Title: opn1lw2 – Red-sensitive opsin-2, Danio rerio

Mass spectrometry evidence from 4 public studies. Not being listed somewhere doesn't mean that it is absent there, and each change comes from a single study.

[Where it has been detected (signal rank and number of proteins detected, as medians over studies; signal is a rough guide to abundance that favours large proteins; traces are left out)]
* eye; #370 of 2700 (1 study)
* larva; #1100 of 3500 (2 studies, 41 to 2200)
* embryo; #2200 of 7700 (1 study)